# Escherichia coli K-12 membrane vesicles, sucrose gradient fraction 3 (1 to 406 of 1626)

Membrane vesicles from Escherichia coli K-12 MG1655 grown in LB to exponential phase were resolved on a sucrose density gradient, which separates the lighter inner membrane from the denser outer membrane. Fractions were collected from the top, and this is the third, in the upper, inner-membrane part of the gradient.

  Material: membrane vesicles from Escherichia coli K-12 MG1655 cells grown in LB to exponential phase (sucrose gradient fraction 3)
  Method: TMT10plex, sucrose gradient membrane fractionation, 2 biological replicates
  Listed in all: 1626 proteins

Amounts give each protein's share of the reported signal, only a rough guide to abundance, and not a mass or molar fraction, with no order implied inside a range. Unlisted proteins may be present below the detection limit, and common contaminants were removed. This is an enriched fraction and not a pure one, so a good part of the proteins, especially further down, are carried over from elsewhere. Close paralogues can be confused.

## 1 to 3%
Pyruvate dehydrogenase E1 component (aceE); Dihydrolipoyllysine-residue acetyltransferase component of pyruvate dehydrogenase complex (aceF); ATP synthase subunit alpha (atpA); ATP synthase subunit beta (atpD).

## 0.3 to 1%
Multidrug efflux pump subunit AcrB (acrB): annotated in: cell inner membrane; Bifunctional aldehyde-alcohol dehydrogenase AdhE (adhE); ATP synthase gamma chain (atpG): annotated in: cell inner membrane; Cytochrome bd-I ubiquinol oxidase subunit 1 (cydA): annotated in: cell inner membrane; D-alanyl-D-alanine carboxypeptidase DacA (dacA): annotated in: cell inner membrane; Quinone-dependent D-lactate dehydrogenase (dld): annotated in: cell inner membrane; Chaperone protein DnaK (dnaK): annotated in: cytoplasm and cell inner membrane; Formate dehydrogenase, nitrate-inducible, major subunit (fdnG): annotated in: periplasm; Formate dehydrogenase-O major subunit (fdoG): annotated in: periplasm; Fumarate reductase flavoprotein subunit (frdA): annotated in: cell inner membrane; PTS system fructose-specific EIIB'BC component (fruA): annotated in: cell inner membrane; ATP-dependent zinc metalloprotease FtsH (ftsH): annotated in: cell inner membrane; Aerobic glycerol-3-phosphate dehydrogenase (glpD): annotated in: cytoplasm; Chaperonin GroEL (groEL): annotated in: cytoplasm; Modulator of FtsH protease HflC (hflC): annotated in: cell inner membrane; Modulator of FtsH protease HflK (hflK): annotated in: cell inner membrane; Dihydrolipoyl dehydrogenase (lpdA): annotated in: cytoplasm and cell inner membrane; PTS system mannose-specific EIIAB component (manX): annotated in: cytoplasm and cell inner membrane; Glucans biosynthesis glucosyltransferase H (mdoH): annotated in: cell inner membrane; Magnesium-transporting ATPase, P-type 1 (mgtA): annotated in: cell inner membrane; Penicillin-binding protein 1A (mrcA): annotated in: cell inner membrane; ATP-dependent lipid A-core flippase (msbA): annotated in: cell inner membrane; Mechanosensitive channel MscK (mscK): annotated in: cell inner membrane; Respiratory nitrate reductase 1 alpha chain (narG): annotated in: cell membrane; Respiratory nitrate reductase 1 beta chain (narH): annotated in: cell membrane; Type II NADH:quinone oxidoreductase (ndh): annotated in: cell inner membrane; NADH-quinone oxidoreductase subunit C/D (nuoC): annotated in: cytoplasm and cell inner membrane; NADH-quinone oxidoreductase subunit G (nuoG): annotated in: cytoplasm and cell inner membrane.
NADH-quinone oxidoreductase subunit I (nuoI): annotated in: cell inner membrane; Glycerol-3-phosphate acyltransferase (plsB): annotated in: cell inner membrane; NAD(P) transhydrogenase subunit alpha (pntA): annotated in: cell inner membrane; Spermidine/putrescine import ATP-binding protein PotA (potA): annotated in: cell inner membrane; Periplasmic chaperone PpiD (ppiD): annotated in: cell inner membrane; PTS system glucose-specific EIICB component (ptsG): annotated in: cell inner membrane; Ribonuclease E (rne): annotated in: cytoplasm and cell inner membrane; Large ribosomal subunit protein uL1 (rplA); Large ribosomal subunit protein uL5 (rplE); DNA-directed RNA polymerase subunit beta (rpoB); DNA-directed RNA polymerase subunit beta' (rpoC); Small ribosomal subunit protein bS1 (rpsA): annotated in: cytoplasm; Small ribosomal subunit protein uS2 (rpsB); Serine transporter SdaC (sdaC): annotated in: cell inner membrane; Succinate dehydrogenase flavoprotein subunit (sdhA): annotated in: cell inner membrane; Protein translocase subunit SecA (secA): annotated in: cell inner membrane and cytoplasm; Protein translocase subunit SecD (secD): annotated in: cell inner membrane; 2-oxoglutarate dehydrogenase E1 component (sucA); Dihydrolipoyllysine-residue succinyltransferase component of 2-oxoglutarate dehydrogenase complex (sucB); Elongation factor Tu 1 (tufA): annotated in: cytoplasm and cell inner membrane; Beta-1,6-galactofuranosyltransferase WbbI (wbbI): annotated in: cytoplasm; Protein YdgA (ydgA): annotated in: cell inner membrane; Membrane protein insertase YidC (yidC): annotated in: cell inner membrane.

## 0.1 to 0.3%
Bifunctional protein Aas (aas): annotated in: cell inner membrane; Acetyl-coenzyme A carboxylase carboxyl transferase subunit alpha (accA): annotated in: cytoplasm; Biotin carboxylase (accC); Acetyl-coenzyme A carboxylase carboxyl transferase subunit beta (accD): annotated in: cytoplasm; Multidrug efflux pump subunit AcrA (acrA): annotated in: cell inner membrane; Alanine--tRNA ligase (alaS): annotated in: cytoplasm; Aerobic respiration control sensor protein ArcB (arcB): annotated in: cell inner membrane; Protein AsmA (asmA): annotated in: cell inner membrane; ATP synthase subunit a (atpB): annotated in: cell inner membrane; ATP synthase epsilon chain (atpC): annotated in: cell inner membrane; ATP synthase subunit b (atpF): annotated in: cell inner membrane; ATP synthase subunit delta (atpH): annotated in: cell inner membrane; Pyruvate/proton symporter BtsT (btsT): annotated in: cell inner membrane; ATP-dependent Clp protease ATP-binding subunit ClpA (clpA); Chaperone protein ClpB (clpB): annotated in: cytoplasm; Cardiolipin synthase A (clsA): annotated in: cell inner membrane; Copper-exporting P-type ATPase (copA): annotated in: cell inner membrane and cytoplasm; Glutathione/L-cysteine transport system ATP-binding/permease protein CydC (cydC): annotated in: cell inner membrane; Glutathione/L-cysteine transport system ATP-binding/permease protein CydD (cydD): annotated in: cell inner membrane; Cytochrome bo(3) ubiquinol oxidase subunit 2 (cyoA): annotated in: cell inner membrane; Cytochrome bo(3) ubiquinol oxidase subunit 1 (cyoB): annotated in: cell inner membrane; D-alanyl-D-alanine carboxypeptidase DacB (dacB): annotated in: periplasm; D-alanyl-D-alanine carboxypeptidase DacC (dacC): annotated in: cell inner membrane; D-amino acid dehydrogenase (dadA): annotated in: cell inner membrane; Cell division protein DamX (damX): annotated in: cell inner membrane; Inner membrane lipoprotein DcrB (dcrB): annotated in: cell membrane; ATP-dependent RNA helicase DeaD (deaD): annotated in: cytoplasm; GTPase Der (der); Co-chaperone protein DjlA (djlA): annotated in: cell inner membrane; Dimethyl sulfoxide reductase DmsA (dmsA): annotated in: cell membrane.
Chromosomal replication initiator protein DnaA (dnaA): annotated in: cytoplasm and nucleoid; Chaperone protein DnaJ (dnaJ): annotated in: cytoplasm; Dipeptide and tripeptide permease A (dtpA): annotated in: cell inner membrane; Multidrug export protein EmrA (emrA): annotated in: cell inner membrane; Murein hydrolase activator EnvC (envC): annotated in: periplasm; Phosphoethanolamine transferase EptC (eptC): annotated in: cell inner membrane; Energy-dependent translational throttle protein EttA (ettA): annotated in: cytoplasm; Acyl-coenzyme A dehydrogenase (fadE); Fatty acid oxidation complex subunit alpha (fadJ): annotated in: cytoplasm; Formate dehydrogenase-O iron-sulfur subunit (fdoH): annotated in: cell membrane; Fe(2+) transporter FeoB (feoB): annotated in: cell inner membrane; Signal recognition particle protein (ffh): annotated in: cytoplasm; Flagellar M-ring protein (fliF): annotated in: cell inner membrane and bacterial flagellum basal body; Multiphosphoryl transfer protein (fruB): annotated in: cytoplasm; Peptidoglycan D,D-transpeptidase FtsI (ftsI): annotated in: cell inner membrane; Cell division protein FtsN (ftsN): annotated in: cell inner membrane; Cell division protein FtsX (ftsX): annotated in: cell inner membrane; Signal recognition particle receptor FtsY (ftsY): annotated in: cell inner membrane and cytoplasm; Cell division protein FtsZ (ftsZ): annotated in: cytoplasm; Elongation factor G (fusA): annotated in: cytoplasm; Glutamate/gamma-aminobutyrate antiporter (gadC): annotated in: cell inner membrane; D-tagatose-1,6-bisphosphate aldolase subunit GatY (gatY); D-tagatose-1,6-bisphosphate aldolase subunit GatZ (gatZ); Quinoprotein glucose dehydrogenase (gcd): annotated in: cell inner membrane; Glutamine synthetase (glnA): annotated in: cytoplasm; Glycerol-3-phosphate transporter (glpT): annotated in: cell inner membrane; Glycine--tRNA ligase beta subunit (glyS): annotated in: cytoplasm; DNA gyrase subunit A (gyrA): annotated in: cytoplasm; DNA gyrase subunit B (gyrB): annotated in: cytoplasm; Protein HdeD (hdeD): annotated in: cell inner membrane.
Protein HemY (hemY): annotated in: cell inner membrane; Chaperone protein HtpG (htpG): annotated in: cytoplasm and cell inner membrane; Translation initiation factor IF-2 (infB): annotated in: cytoplasm; Elongation factor 4 (lepA): annotated in: cell inner membrane; Signal peptidase I (lepB): annotated in: cell inner membrane; Lipophilic envelope-spanning tunnel protein B (letB): annotated in: cell inner membrane; L-2-hydroxyglutarate dehydrogenase (lhgD): annotated in: cell inner membrane; L-lactate dehydrogenase (lldD): annotated in: cell inner membrane; Lipoprotein-releasing system transmembrane protein LolC (lolC): annotated in: cell inner membrane; Lon protease (lon): annotated in: cytoplasm; Lipopolysaccharide export system ATP-binding protein LptB (lptB): annotated in: cytoplasm and cell inner membrane; Lipopolysaccharide export system permease protein LptG (lptG): annotated in: cell inner membrane; Maltose/maltodextrin transport system permease protein MalF (malF): annotated in: cell inner membrane; Maltose/maltodextrin import ATP-binding protein MalK (malK): annotated in: cell inner membrane; Maltodextrin phosphorylase (malP); PTS system mannose-specific EIID component (manZ): annotated in: cell inner membrane; Phosphoglycerol transferase I (mdoB): annotated in: cell inner membrane; Glucans biosynthesis protein G (mdoG): annotated in: periplasm; Multidrug resistance protein MdtE (mdtE): annotated in: cell inner membrane; D-methionine-binding lipoprotein MetQ (metQ): annotated in: cell membrane; Galactose/methyl galactoside import ATP-binding protein MglA (mglA): annotated in: cell inner membrane; Endolytic murein transglycosylase (mltG): annotated in: cell inner membrane; Penicillin-binding protein 1B (mrcB): annotated in: cell inner membrane; Peptidoglycan D,D-transpeptidase MrdA (mrdA): annotated in: cell inner membrane; Cell shape-determining protein MreC (mreC): annotated in: cell inner membrane; Miniconductance mechanosensitive channel MscM (mscM): annotated in: cell inner membrane; Small-conductance mechanosensitive channel (mscS): annotated in: cell inner membrane; PTS system mannitol-specific EIICBA component (mtlA): annotated in: cell inner membrane; Chromosome partition protein MukB (mukB): annotated in: cytoplasm and nucleoid; UDP-N-acetylglucosamine--N-acetylmuramyl-(pentapeptide) pyrophosphoryl-undecaprenol N-acetylglucosamine transferase (murG): annotated in: cell inner membrane.
PTS system N-acetylglucosamine-specific EIICBA component (nagE): annotated in: cell inner membrane; Sialic acid transporter NanT (nanT): annotated in: cell inner membrane; Nitrate/nitrite sensor protein NarX (narX): annotated in: cell inner membrane; Ribonucleoside-diphosphate reductase 1 subunit alpha (nrdA); NADH-quinone oxidoreductase subunit B (nuoB): annotated in: cell inner membrane; NADH-quinone oxidoreductase subunit F (nuoF); Nucleoside permease NupC (nupC): annotated in: cell inner membrane; Oligopeptide transport system permease protein OppB (oppB): annotated in: cell inner membrane; Oligopeptide transport system permease protein OppC (oppC): annotated in: cell inner membrane; Oligopeptide transport ATP-binding protein OppD (oppD): annotated in: cell inner membrane; Oligopeptide transport ATP-binding protein OppF (oppF): annotated in: cell inner membrane; DNA topoisomerase 4 subunit A (parC): annotated in: cell membrane; Probable cyclic di-GMP phosphodiesterase PdeK (pdeK): annotated in: cell membrane; Cytosol aminopeptidase (pepA); Formate acetyltransferase 1 (pflB): annotated in: cytoplasm; Low-affinity inorganic phosphate transporter PitA (pitA): annotated in: cell inner membrane; Polyribonucleotide nucleotidyltransferase (pnp): annotated in: cytoplasm; NAD(P) transhydrogenase subunit beta (pntB): annotated in: cell inner membrane; Intermembrane transport protein PqiB (pqiB): annotated in: cell inner membrane; Proline/betaine transporter (proP): annotated in: cell inner membrane; Phosphatidylserine decarboxylase proenzyme (psd): annotated in: cell membrane; Phage shock protein A (pspA): annotated in: cytoplasm and cell inner membrane; CDP-diacylglycerol--serine O-phosphatidyltransferase PssA (pssA): annotated in: cytoplasm and cell inner membrane; Phosphate import ATP-binding protein PstB (pstB): annotated in: cell inner membrane; Adenylosuccinate synthetase (purA): annotated in: cytoplasm; Dihydroorotate dehydrogenase (quinone) (pyrD): annotated in: cell membrane; RNA polymerase-associated protein RapA (rapA); Ribose import ATP-binding protein RbsA (rbsA): annotated in: cell inner membrane; Phosphotransferase RcsD (rcsD): annotated in: cell inner membrane; Protein RecA (recA): annotated in: cytoplasm.
ATP-dependent RNA helicase RhlB (rhlB): annotated in: cytoplasm; Transcription termination factor Rho (rho); Cytoskeleton protein RodZ (rodZ): annotated in: cell inner membrane; Large ribosomal subunit protein uL2 (rplB); Large ribosomal subunit protein uL3 (rplC); Large ribosomal subunit protein uL4 (rplD); Large ribosomal subunit protein uL6 (rplF); Large ribosomal subunit protein bL9 (rplI); Large ribosomal subunit protein uL10 (rplJ); Large ribosomal subunit protein uL13 (rplM); Large ribosomal subunit protein bL20 (rplT); Large ribosomal subunit protein uL22 (rplV); DNA-directed RNA polymerase subunit alpha (rpoA); RNA polymerase sigma factor RpoD (rpoD): annotated in: cytoplasm; Small ribosomal subunit protein uS3 (rpsC); Small ribosomal subunit protein uS4 (rpsD); Small ribosomal subunit protein uS5 (rpsE); Small ribosomal subunit protein uS7 (rpsG); Small ribosomal subunit protein uS8 (rpsH); Small ribosomal subunit protein uS10 (rpsJ); Small ribosomal subunit protein uS13 (rpsM); Regulator of sigma-E protease RseP (rseP): annotated in: cell inner membrane; Ion-translocating oxidoreductase complex subunit C (rsxC): annotated in: cell inner membrane; Succinate dehydrogenase iron-sulfur subunit (sdhB): annotated in: cell inner membrane; Protein translocase subunit SecF (secF): annotated in: cell inner membrane; Protein translocase subunit SecY (secY): annotated in: cell inner membrane; Probable protease SohB (sohB): annotated in: cell inner membrane; Protease 4 (sppA): annotated in: cell inner membrane; PTS system glucitol/sorbitol-specific EIIB component (srlE): annotated in: cell inner membrane; Translocation and assembly module subunit TamB (tamB): annotated in: cell inner membrane.
Trigger factor (tig): annotated in: cytoplasm; Pole-localizer protein TmaR (tmaR): annotated in: cytoplasm; Tol-Pal system protein TolA (tolA): annotated in: cell inner membrane; PTS system trehalose-specific EIIBC component (treB): annotated in: cell inner membrane; 4-hydroxybenzoate octaprenyltransferase (ubiA): annotated in: cell inner membrane; Probable protein kinase UbiB (ubiB): annotated in: cell inner membrane; 3-deoxy-D-manno-octulosonic acid transferase (waaA): annotated in: cell inner membrane; Lipopolysaccharide 1,2-glucosyltransferase (waaJ): annotated in: cell inner membrane; Lipopolysaccharide heptosyltransferase 3 (waaQ); Putative lipopolysaccharide heptosyltransferase 4 (waaU); Lipopolysaccharide core heptose(II) kinase WaaY (waaY); Putative lipopolysaccharide biosynthesis O-acetyl transferase WbbJ (wbbJ); Putative glycosyltransferase WbbK (wbbK): annotated in: cell inner membrane; UDP-N-acetyl-D-mannosaminuronic acid transferase (wecG); Chain length determinant protein (wzzB): annotated in: cell inner membrane; ECA polysaccharide chain length modulation protein (wzzE): annotated in: cell inner membrane; Uncharacterized ABC transporter ATP-binding protein YadG (yadG); Sec translocon accessory complex subunit YajC (yajC): annotated in: cell inner membrane; Putative cation/proton antiporter YbaL (ybaL): annotated in: cell inner membrane; Mechanosensing system component YbdG (ybdG): annotated in: cell inner membrane; Uncharacterized protein YbjX (ybjX); Putative Lon protease homolog (ycbZ); D-2-hydroxyglutarate dehydrogenase (ydiJ); Prophage bactoprenol glucosyl transferase homolog (yfdH): annotated in: cell inner membrane; Uncharacterized protein YfdI (yfdI): annotated in: cell membrane; Alpha-2-macroglobulin (yfhM): annotated in: cell inner membrane; Putative lipoprotein AcfD homolog (yghJ): annotated in: cell inner membrane; Uncharacterized protein YgiM (ygiM): annotated in: membrane; Intermembrane phospholipid transporter YhdP (yhdP): annotated in: cell inner membrane; Uncharacterized protein YhiI (yhiI).
AsmA family protein YhjG (yhjG): annotated in: cell inner membrane; Uncharacterized protein YibN (yibN); Inner membrane transport protein YqeG (yqeG): annotated in: cell inner membrane; Uncharacterized protein YqjD (yqjD): annotated in: cell inner membrane; Putative membrane protein IgaA homolog (yrfF): annotated in: cell inner membrane; Z-ring associated protein G (zapG): annotated in: cell inner membrane; Zinc/cadmium/lead-transporting P-type ATPase (zntA): annotated in: cell inner membrane.

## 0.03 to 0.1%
Aconitate hydratase B (acnB); Probable aminoglycoside efflux pump (acrD): annotated in: cell inner membrane; FAD:protein FMN transferase (apbE): annotated in: cell inner membrane; Asparagine--tRNA ligase (asnS): annotated in: cytoplasm; Signal transduction histidine-protein kinase BarA (barA): annotated in: cell inner membrane; Cyclic di-GMP-binding protein (bcsB): annotated in: cell inner membrane; Inducible lysine decarboxylase (cadA): annotated in: cytoplasm; Transcriptional activator CadC (cadC): annotated in: cell inner membrane; CDP-diacylglycerol pyrophosphatase (cdh): annotated in: cell inner membrane; ATP-dependent Clp protease ATP-binding subunit ClpX (clpX); Magnesium transport protein CorA (corA): annotated in: cell inner membrane; Sensor histidine kinase CpxA (cpxA): annotated in: cell inner membrane; DNA-binding transcriptional dual regulator CRP (crp); RNase E specificity factor CsrD (csrD): annotated in: cell membrane; Peptide transporter CstA (cstA): annotated in: cell inner membrane; Cytochrome bd-I ubiquinol oxidase subunit 2 (cydB): annotated in: cell inner membrane; Aerobic C4-dicarboxylate transport protein (dctA): annotated in: cell inner membrane; C4-dicarboxylate transporter DcuA (dcuA): annotated in: cell inner membrane; Sensor histidine kinase DcuS (dcuS): annotated in: cell inner membrane; Periplasmic serine endoprotease DegP (degP): annotated in: cell inner membrane; Probable diguanylate cyclase DgcJ (dgcJ): annotated in: cell inner membrane; Dipeptide transport ATP-binding protein DppD (dppD): annotated in: cell inner membrane; Dipeptide transport ATP-binding protein DppF (dppF): annotated in: cell inner membrane; Thiol:disulfide interchange protein DsbD (dsbD): annotated in: cell inner membrane; D-serine transporter DsdX (dsdX): annotated in: cell inner membrane; Enolase (eno): annotated in: cytoplasm and cytoskeleton; Sensor histidine kinase EnvZ (envZ): annotated in: cell inner membrane.
Tyrosine-protein kinase etk (etk): annotated in: cell inner membrane; 3-oxoacyl-[acyl-carrier-protein] reductase FabG (fabG); 3-ketoacyl-CoA thiolase FadI (fadI): annotated in: cytoplasm; Formate channel FocA (focA): annotated in: cell inner membrane; Fumarate reductase iron-sulfur subunit (frdB): annotated in: cell inner membrane; 1-phosphofructokinase (fruK); Cell division ATP-binding protein FtsE (ftsE): annotated in: cell inner membrane; DNA translocase FtsK (ftsK): annotated in: cell inner membrane; Glyceraldehyde-3-phosphate dehydrogenase A (gapA): annotated in: cytoplasm; PTS system galactitol-specific EIIC component (gatC): annotated in: cell inner membrane; Phosphoglucosamine mutase (glmM); Glutamine transport ATP-binding protein GlnQ (glnQ): annotated in: cell inner membrane; Anaerobic glycerol-3-phosphate dehydrogenase subunit A (glpA): annotated in: cell inner membrane; Anaerobic glycerol-3-phosphate dehydrogenase subunit C (glpC): annotated in: cell inner membrane; Glycerol kinase (glpK); Sensor histidine kinase GlrK (glrK): annotated in: cell inner membrane; Glutamate/aspartate import ATP-binding protein GltL (gltL): annotated in: cell inner membrane; Proton/glutamate-aspartate symporter (gltP): annotated in: cell inner membrane; High-affinity gluconate transporter (gntT): annotated in: cell inner membrane; Inosine-5'-monophosphate dehydrogenase (guaB); Protoporphyrinogen IX dehydrogenase [quinone] (hemG): annotated in: cell inner membrane; Protein HemX (hemX): annotated in: cell inner membrane; Bifunctional protein HldE (hldE); ATP-dependent RNA helicase HrpA (hrpA); Protease HtpX (htpX): annotated in: cell inner membrane; Protein HtrL (htrL); Hydrogenase-2 large chain (hybC): annotated in: cell membrane.
Sensor protein KdpD (kdpD): annotated in: cell inner membrane; Glutathione-regulated potassium-efflux system protein KefC (kefC): annotated in: cell inner membrane; Low affinity potassium transport system protein Kup (kup): annotated in: cell inner membrane; Lipoyl synthase (lipA): annotated in: cytoplasm; Apolipoprotein N-acyltransferase (lnt): annotated in: cell inner membrane; Lipoprotein-releasing system ATP-binding protein LolD (lolD): annotated in: cell inner membrane; Lipoprotein-releasing system transmembrane protein LolE (lolE): annotated in: cell inner membrane; Lipopolysaccharide export system permease protein LptF (lptF): annotated in: cell inner membrane; UDP-2,3-diacylglucosamine hydrolase (lpxH): annotated in: cell inner membrane and cytoplasm; Lipid A biosynthesis lauroyltransferase (lpxL): annotated in: cell inner membrane; Lipid A biosynthesis myristoyltransferase (lpxM): annotated in: cell inner membrane; Macrolide export protein MacA (macA): annotated in: cell inner membrane; Macrolide export ATP-binding/permease protein MacB (macB): annotated in: cell inner membrane; HTH-type transcriptional regulator MalT (malT); Multidrug resistance-like ATP-binding protein MdlA (mdlA): annotated in: cell inner membrane; Multidrug resistance protein MdtA (mdtA): annotated in: cell inner membrane; Multidrug resistance protein MdtF (mdtF): annotated in: cell inner membrane; S-adenosylmethionine synthase (metK): annotated in: cytoplasm; Methionine import ATP-binding protein MetN (metN): annotated in: cell inner membrane; Transcription-repair-coupling factor (mfd): annotated in: cytoplasm; Septum site-determining protein MinD (minD): annotated in: cell inner membrane; Intermembrane phospholipid transport system binding protein MlaD (mlaD): annotated in: cell inner membrane; Intermembrane phospholipid transport system ATP-binding protein MlaF (mlaF): annotated in: cell inner membrane; DNA-binding transcriptional repressor Mlc (mlc): annotated in: cytoplasm; Malate:quinone oxidoreductase (mqo); Phospho-N-acetylmuramoyl-pentapeptide-transferase (mraY): annotated in: cell inner membrane; Peptidoglycan glycosyltransferase MrdB (mrdB): annotated in: cell inner membrane.
Cell shape-determining protein MreB (mreB): annotated in: cytoplasm; Large-conductance mechanosensitive channel (mscL): annotated in: cell inner membrane; Nitrite reductase (NADH) large subunit (nirB); NADH-quinone oxidoreductase subunit H (nuoH): annotated in: cell inner membrane; Transcription termination/antitermination protein NusG (nusG); Phosphoethanolamine transferase OpgE (opgE): annotated in: cell inner membrane; Polyamine export protein (paeA): annotated in: cell inner membrane; Probable cyclic di-GMP phosphodiesterase PdeA (pdeA): annotated in: cell membrane; Probable cyclic di-GMP phosphodiesterase PdeI (pdeI): annotated in: cell membrane; Probable cyclic di-GMP phosphodiesterase PdeN (pdeN): annotated in: cell inner membrane; CDP-diacylglycerol--glycerol-3-phosphate 3-phosphatidyltransferase (pgsA): annotated in: cell inner membrane; Sensor protein PhoQ (phoQ): annotated in: cell inner membrane; Low-affinity putrescine importer PlaP (plaP): annotated in: cell inner membrane; 1-acyl-sn-glycerol-3-phosphate acyltransferase (plsC): annotated in: cell inner membrane; DNA polymerase I (polA); Spermidine/putrescine transport system permease protein PotB (potB): annotated in: cell inner membrane; Tail-specific protease (prc): annotated in: cell inner membrane; Glutamate 5-kinase (proB): annotated in: cytoplasm; Glycine betaine/proline betaine transport system ATP-binding protein ProV (proV): annotated in: cell inner membrane; Phosphate acetyltransferase (pta): annotated in: cytoplasm; Adenylosuccinate lyase (purB); Bifunctional protein PutA (putA); Sodium/proline symporter (putP): annotated in: cell inner membrane; Protein QmcA (qmcA): annotated in: cell inner membrane; Ribosome-associated ATPase (rbbA): annotated in: cell inner membrane; Transcriptional regulatory protein RcsB (rcsB); Sensor histidine kinase RcsC (rcsC): annotated in: cell inner membrane.
Dual-specificity RNA methyltransferase RlmN (rlmN): annotated in: cytoplasm; DNA recombination protein RmuC (rmuC); Ribonuclease R (rnr): annotated in: cytoplasm; Large ribosomal subunit protein uL11 (rplK); Large ribosomal subunit protein uL14 (rplN); Large ribosomal subunit protein uL15 (rplO); Large ribosomal subunit protein uL16 (rplP); Large ribosomal subunit protein bL17 (rplQ); Large ribosomal subunit protein uL18 (rplR); Large ribosomal subunit protein bL19 (rplS); Small ribosomal subunit protein uS9 (rpsI); Small ribosomal subunit protein uS15 (rpsO); Small ribosomal subunit protein uS17 (rpsQ); Small ribosomal subunit protein bS20 (rpsT); Probable ABC transporter periplasmic-binding protein SapA (sapA): annotated in: periplasm; Putrescine export system ATP-binding protein SapD (sapD): annotated in: cell inner membrane; Succinate dehydrogenase cytochrome b556 subunit (sdhC): annotated in: cell inner membrane; Biosynthetic arginine decarboxylase (speA): annotated in: periplasm; Nus factor SuhB (suhB): annotated in: cytoplasm; L-cystine transport system ATP-binding protein TcyN (tcyN): annotated in: cell inner membrane; L-cystine transporter TcyP (tcyP): annotated in: cell inner membrane; L-threonine dehydratase catabolic TdcB (tdcB); Threonine/serine transporter TdcC (tdcC): annotated in: cell inner membrane; Bifunctional aspartokinase/homoserine dehydrogenase 1 (thrA); Threonine/serine transporter ThrP (thrP): annotated in: cell inner membrane; Threonine--tRNA ligase (thrS): annotated in: cytoplasm; Tol-Pal system protein TolQ (tolQ): annotated in: cell inner membrane.
DNA topoisomerase 1 (topA); Trk system potassium uptake protein TrkA (trkA): annotated in: cell inner membrane; Elongation factor Ts (tsf): annotated in: cytoplasm; GTP-binding protein TypA/BipA (TYPA); Ubiquinone/menaquinone biosynthesis C-methyltransferase UbiE (ubiE): annotated in: cytoplasm; ATP-binding protein Uup (uup): annotated in: cytoplasm; Lipopolysaccharide heptosyltransferase 1 (waaC): annotated in: cell inner membrane; Lipopolysaccharide glucosyltransferase WaaO (waaO); Lipopolysaccharide core heptose(I) kinase WaaP (waaP); Lipopolysaccharide core biosynthesis protein WaaS (waaS); Probable 3-deoxy-manno-octulosonic acid transferase (waaZ): annotated in: cytoplasm; Undecaprenyl-phosphate alpha-N-acetylglucosaminyl 1-phosphate transferase (wecA): annotated in: cell inner membrane; TDP-N-acetylfucosamine:lipid II N-acetylfucosaminyltransferase (wecF): annotated in: cell inner membrane; Uncharacterized oxidoreductase YbbO (ybbO); UPF0194 membrane protein YbhG (ybhG): annotated in: periplasm; Putative transport protein YbjL (ybjL): annotated in: cell membrane; UPF0053 protein YegH (yegH): annotated in: cell membrane; Inner membrane protein YejM (yejM): annotated in: cell inner membrane; Uncharacterized tRNA/rRNA methyltransferase YfiF (yfiF); UPF0053 inner membrane protein YfjD (yfjD): annotated in: cell inner membrane; UPF0441 protein YgiB (ygiB); Protein YhgF (yhgF); Uncharacterized protein YhhM (yhhM); AsmA family protein YicH (yicH): annotated in: cell inner membrane; Putative inorganic phosphate export protein YjbB (yjbB): annotated in: cell inner membrane; Uncharacterized Na(+)/H(+) exchanger YjcE (yjcE): annotated in: cell inner membrane; ABC transporter ATP-binding/permease protein YojI (yojI): annotated in: cell inner membrane.
Cell division protein ZipA (zipA): annotated in: cell inner membrane; Zinc import ATP-binding protein ZnuC (znuC): annotated in: cell inner membrane.

Inner membrane respiratory and energy enzymes dominate: ATP synthase, nitrate reductase NarG, formate dehydrogenase FdoG, NADH dehydrogenases and succinate dehydrogenase, along with FtsH and its modulators HflK and HflC. The pyruvate and 2-oxoglutarate dehydrogenase complexes are also prominent; these large cytoplasmic assemblies are often recovered with membrane preparations.